**Danio rerio Rhodopsin (rho)**

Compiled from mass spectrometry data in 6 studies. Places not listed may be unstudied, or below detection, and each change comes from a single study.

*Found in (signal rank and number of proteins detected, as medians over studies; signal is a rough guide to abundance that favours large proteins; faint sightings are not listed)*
- retina; rank 31 of 1300 (1 study)
- eye; rank 75 of 1700 (2 studies, 31 to 120)
- larva; rank 990 of 3500 (2 studies, 75 to 1900)
- embryo; rank 2400 of 7700 (1 study)

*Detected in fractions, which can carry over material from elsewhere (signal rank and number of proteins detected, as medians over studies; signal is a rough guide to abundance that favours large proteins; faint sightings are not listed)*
- retina photoreceptors, outer segments; rank 29 of 1000 (1 study)